# Proteins of wild-type mouse gastrocnemius muscle (1 to 176 of 353)

Gastrocnemius, a calf muscle made up mostly of fast-twitch fibres, was taken from wild-type mice. These animals were the healthy controls in a study of mdx mice, which lack dystrophin and model Duchenne muscular dystrophy, and of the effect of a Paeonia lactiflora root extract on their muscle.

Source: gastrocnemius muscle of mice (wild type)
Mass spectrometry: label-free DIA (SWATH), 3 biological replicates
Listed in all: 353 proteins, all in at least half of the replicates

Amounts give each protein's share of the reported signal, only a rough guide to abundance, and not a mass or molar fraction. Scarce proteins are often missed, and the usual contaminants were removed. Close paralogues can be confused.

rank	gene	abundance (ppm)	found_in
1	Myl1	100000	3/3
2	Ckm	77000	3/3
3	Myh4	56000	3/3
4	Atp2a1	42000	3/3
5	Gapdh	37000	3/3
6	Aldoa	27000	3/3
7	Eno3	25000	3/3
8	Tpm1	23000	3/3
9	Acta1	23000	3/3
10	Pygm	23000	3/3
11	Tnni2	19000	3/3
12	Tnnc2	19000	3/3
13	Tpm2	19000	3/3
14	Actn3	16000	3/3
15	Ldha	16000	3/3
16	Slc25a4	15000	3/3
17	Col1a1	14000	3/3
18	Pvalb	13000	3/3
19	Pkm	12000	3/3
20	Alb	11000	3/3
21	Pgam2	11000	3/3
22	Tnnt3	9800	3/3
23	Tpi1	9700	3/3
24	Ak1	9600	3/3
25	Col1a2	9600	3/3
26	Hba	8000	3/3
27	Col3a1	7200	3/3
28	Myh1	6600	3/3
29	Mtco2	6300	3/3
30	Mdh2	6200	3/3
31	Atp5f1b	6000	3/3
32	Srl	5400	3/3
33	Pgm1	5100	3/3
34	Ttn	4900	3/3
35	Atp5f1a	4700	3/3
36	Ca3	4600	3/3
37	Pfkm	4300	3/3
38	Gpd1	4200	3/3
39	Mdh1	3900	3/3
40	Fabp3	3800	3/3
41	Pgk1	3600	3/3
42	Slc25a3	3200	3/3
43	Atp5mf	3100	3/3
44	Ckmt2	2800	3/3
45	Got2	2800	3/3
46	Myom1	2700	3/3
47	Ldb3	2700	3/3
48	Ndufa4	2600	3/3
49	Actn2	2600	3/3
50	Gpi	2500	3/3
51	Cs	2500	3/3
52	Cox6c	2500	3/3
53	Des	2400	3/3
54	Mb	2300	3/3
55	Hspa8	2200	3/3
56	Atp5pb	2000	3/3
57	Cox4i1	2000	3/3
58	Rtn2	1800	3/3
59	Vdac1	1800	3/3
60	Cyc1	1700	3/3
61	Aco2	1700	3/3
62	Got1	1700	3/3
63	Hbb-b1	1700	3/3
64	Park7	1600	3/3
65	Tpm3	1600	2/3
66	Dlat	1600	3/3
67	Pdha1	1500	3/3
68	Pdlim7	1500	3/3
69	Slc25a12	1500	3/3
70	Cycs	1500	3/3
71	Nes	1400	2/3
72	Atp5f1d	1400	3/3
73	Hsp90ab1	1400	3/3
74	Ryr1	1300	3/3
75	Ndufb11	1300	3/3
76	Ndufa13	1300	3/3
77	Fhl1	1300	3/3
78	Vdac3	1300	3/3
79	Ywhag	1300	3/3
80	Eef1a2	1200	3/3
81	Uqcrc1	1200	3/3
82	Tuba4a	1200	3/3
83	H4c1	1200	3/3
84	Sucla2	1200	3/3
85	Lgals1	1200	3/3
86	Klhl41	1200	3/3
87	Idh3a	1100	3/3
88	Apobec2	1100	3/3
89	Atp5f1c	1100	3/3
90	Fabp4	1100	3/3
91	Dlst	1100	3/3
92	Prdx1	1100	3/3
93	Ndrg2	1000	3/3
94	Ndufs3	1000	3/3
95	Adss1	1000	3/3
96	Flnc	1000	3/3
97	Atp5po	960	3/3
98	Cox5b	950	3/3
99	Fh	940	3/3
100	Eno1	930	3/3
101	Bin1	930	3/3
102	Dld	920	3/3
103	Akr1b1	900	3/3
104	Gyg1	900	3/3
105	Anxa6	890	3/3
106	Acsl1	880	3/3
107	Pdlim5	870	3/3
108	Pebp1	860	3/3
109	Ndufs1	860	3/3
110	Cox5a	840	3/3
111	Uqcrc2	800	3/3
112	Serpina3k	800	3/3
113	Gstm1	800	3/3
114	Atp5mg	790	3/3
115	Col6a2	790	3/3
116	Ndufs8	780	3/3
117	Mif	770	3/3
118	Lum	750	3/3
119	Mybph	750	3/3
120	Capzb	750	3/3
121	Slc25a11	740	3/3
122	Smyd1	730	3/3
123	Cfl2	710	3/3
124	Atp5me	710	3/3
125	Pdhb	700	3/3
126	Acadvl	700	3/3
127	Uqcr10	690	3/3
128	Eef2	680	3/3
129	Ndufc2	680	3/3
130	Glo1	670	3/3
131	Plec	670	3/3
132	Hadha	670	3/3
133	Hadhb	650	3/3
134	Ldhb	640	3/3
135	Etfa	640	3/3
136	Ywhae	640	3/3
137	Vdac2	630	3/3
138	Cox6b1	630	3/3
139	Myh8	630	3/3
140	Myl2	620	2/3
141	Col6a1	620	3/3
142	Camk2a	620	3/3
143	Myot	620	3/3
144	Prdx2	620	3/3
145	Nme2	600	3/3
146	Trim72	600	3/3
147	Ndufb3	600	3/3
148	Atp5pd	600	3/3
149	Sdha	590	3/3
150	Ogdh	580	3/3
151	Uqcrfs1	580	2/3
152	Gys1	580	3/3
153	Ugp2	580	3/3
154	Eci1	570	3/3
155	Cisd1	550	3/3
156	Etfb	550	3/3
157	Tf	550	3/3
158	Ndufb5	550	3/3
159	Prdx3	550	3/3
160	Ndufs2	550	3/3
161	Ndufb8	540	3/3
162	Sdhb	540	3/3
163	Atp1a2	540	3/3
164	Phkb	540	3/3
165	Acadl	530	3/3
166	Atp5mk	520	3/3
167	Cpt1b	520	3/3
168	Capza2	510	3/3
169	Apoa1	500	3/3
170	Ndufv1	500	3/3
171	Vim	490	3/3
172	Sod1	490	3/3
173	Uqcrq	490	3/3
174	Ndufs7	480	3/3
175	Npepps	480	2/3
176	Cacna2d1	460	3/3

Fast-twitch contractile proteins lead the list, including Myh4, Actn3, Tnni2 and Tnnt3, together with the calcium buffer parvalbumin, creatine kinase and the glycolytic enzymes that fuel this fibre type. Collagens I and III come from the muscle's connective tissue and tendon. Albumin, hemoglobin and hemopexin come from blood retained in the tissue.